MAN2B1 (Alpha-mannosidase) in Equus caballus [A0A3Q2L4I6]

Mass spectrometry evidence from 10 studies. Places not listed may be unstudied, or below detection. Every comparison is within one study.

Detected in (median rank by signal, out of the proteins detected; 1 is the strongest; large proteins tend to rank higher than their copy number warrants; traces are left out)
seminal plasma — no. 28 of 550 (1 study)
myofibroblasts — no. 170 of 3200 (1 study)
uterine fluid — no. 110 of 360 (1 study)
superficial digital flexor tendon — no. 910 of 4600 (1 study)
common digital extensor tendon — no. 890 of 3800 (1 study)
deep digital flexor tendon — no. 950 of 3900 (1 study)
endometrium — no. 1100 of 2000 (1 study)
left atrium — no. 1400 of 3100 (3 studies, 1200 to 3000)
articular cartilage — no. 1600 of 3000 (1 study)
right atrium — no. 1900 of 3900 (2 studies, 1300 to 2500)
left ventricle — no. 2100 of 3600 (2 studies, 1300 to 2800)
right ventricle — no. 2700 of 4600 (1 study)

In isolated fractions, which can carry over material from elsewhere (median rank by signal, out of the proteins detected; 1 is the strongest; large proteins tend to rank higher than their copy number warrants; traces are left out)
myofibroblasts, culture medium — no. 140 of 610 (1 study)
blood plasma, depleted of abundant proteins — no. 180 of 930 (1 study)
co-culture, culture medium — no. 150 of 600 (1 study)